Title: Rattus norvegicus Atp6v1b1 (Vacuolar proton pump subunit B)

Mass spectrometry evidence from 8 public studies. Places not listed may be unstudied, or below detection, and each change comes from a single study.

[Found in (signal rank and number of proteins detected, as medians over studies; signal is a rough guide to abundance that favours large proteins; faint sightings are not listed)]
* kidney tubules	rank 290 of 5900 (1 study)
* PC12 cells	rank 260 of 3600 (1 study)
* glomerulus	rank 530 of 6200 (1 study)
* kidney	rank 1000 of 6200 (4 studies, 220 to 1100)
* submandibular gland	rank 2400 of 4700 (1 study)
* bone marrow mesenchymal stromal cells	rank 3800 of 7300 (1 study)

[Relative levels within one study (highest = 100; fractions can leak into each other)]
* kidney 100, testis 10

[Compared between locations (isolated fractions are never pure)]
* kidney vs liver, in Rattus norvegicus: quantified only in kidney (n=3)
* tubules vs glomeruli, after ex vivo perifusion, in Rattus norvegicus: 2.9x higher (n=3)
* lung vs kidney, in Rattus norvegicus: quantified only in kidney (n=4)
* testis vs kidney, in Rattus norvegicus: 10x lower (n=4)